# Neu3 Sialidase-3, Mus musculus

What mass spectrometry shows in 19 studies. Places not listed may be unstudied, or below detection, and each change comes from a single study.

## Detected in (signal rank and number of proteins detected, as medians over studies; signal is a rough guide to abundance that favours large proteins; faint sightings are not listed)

- ovary — rank 3300 of 7900 (1 study)
- full-grown oocytes — rank 2200 of 3400 (1 study)
- liver endothelial cells — rank 2500 of 4100 (1 study)
- podocytes — rank 3900 of 7400 (1 study)
- liver sinusoidal endothelial cells — rank 3800 of 6500 (1 study)
- cortex — rank 4300 of 6700 (1 study)
- hippocampus — rank 4600 of 6800 (1 study)
- glomeruli — rank 5500 of 9700 (1 study)
- kidney glomerulus — rank 5500 of 8800 (1 study)

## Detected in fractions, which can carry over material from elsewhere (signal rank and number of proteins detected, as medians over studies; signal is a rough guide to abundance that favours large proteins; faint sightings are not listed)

- T-cell blasts, exosomes — rank 730 of 3500 (1 study)

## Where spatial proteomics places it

- plasma membrane — E14TG2a cells

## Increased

- TLR9 ligand added vs none, in wild-type B cells stimulated with anti-IgM and anti-CD40, in splenic CD23+ B cells from mice, purified and stimulated in vitro: 1.6x (n=4)
- TLR9 ligand added vs none, in Rock1 knockout B cells stimulated with anti-IgM and anti-CD40, in splenic CD23+ B cells from mice, purified and stimulated in vitro: 1.6x (n=4)
- Compound 27 Elovl1 inhibitor (7 days) vs vehicle, in membrane fraction of bone marrow cells from INR leukemic mice co-cultured with bone marrow endothelial cells: 1.7x (n=3)
- CD3/CD28 stimulation for 48 h vs not stimulated, Foxk1 knockout, in CD8+ T cells from wild-type mice: quantified only in KO 48 h (n=4)
- postnatal day 15 vs day 10, in oocytes isolated from mouse ovaries: quantified only in P15 (n=6)
- hypoxia vs normoxia, wild type, in murine T cells: 1.8x (n=4)

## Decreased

- CD3/CD28 activation for 48 h vs non-stimulated, empty vector, in primary CD4+ T cells from mice transduced with an empty vector: 1.8x (n=4)
- wild-type C. rodentium-attached cells (6 dpi) vs uninfected, in EpCAM+ colonic epithelial cells sorted from distal colon of C57BL/6 mice: 1.8x (n=3)
- CRM12 C. rodentium-attached cells (6 dpi) vs uninfected, in EpCAM+ colonic epithelial cells sorted from distal colon of C57BL/6 mice: 1.7x (n=3)
- Hpb infection (day 14) vs naive, in control mice, in duodenum of adult MCPT5WT x ST2f/f littermate control mice: 3.6x (n=4)
- Hpb infection (day 14) vs naive, in mast cell ST2 cKO mice, in duodenum of adult MCPT5Cre x ST2f/f mast cell ST2 conditional knockout mice: 3.1x (n=4)
- 4F mini-oocytes (day 21) vs in vivo fully grown oocytes, in oocyte-like cells (mini-oocytes) induced in culture from mouse embryonic stem cells vs fully grown oocytes collected from ovaries of mice: 2.2x (n=3)
- 8F mini-oocytes (day 21) vs in vivo fully grown oocytes, in oocyte-like cells (mini-oocytes) induced in culture from mouse embryonic stem cells vs fully grown oocytes collected from ovaries of mice: 2.8x (n=3)

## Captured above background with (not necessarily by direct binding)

- PSD95 intrabody-TurboID vs control TurboID, wild-type mice, 6 months, in biotinylated proteins captured from hippocampal CA1 pyramidal neurons of mice: quantified only in WT 6m PSD95 (n=4)
- PSD95-TurboID in stratum oriens vs control TurboID, in biotinylated proteins captured from hippocampal CA1 of mice: quantified only in Stratum oriens (n=4)
- PSD95-TurboID in stratum radiatum vs control TurboID, in biotinylated proteins captured from hippocampal CA1 of mice: quantified only in Stratum radiatum (n=4)

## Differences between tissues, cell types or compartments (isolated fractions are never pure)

- TIS vs parental cell lysate, in Mus musculus T-cell blasts: 18x higher (n=3)
- exosomes vs parental cell lysate, in Mus musculus T-cell blasts: 45x higher (n=3)
- TIS vs parental cell lysate, in Mus musculus T-cell blasts: 7x higher (n=3)
- exosomes vs parental cell lysate, in Mus musculus T-cell blasts: 38x higher (n=3)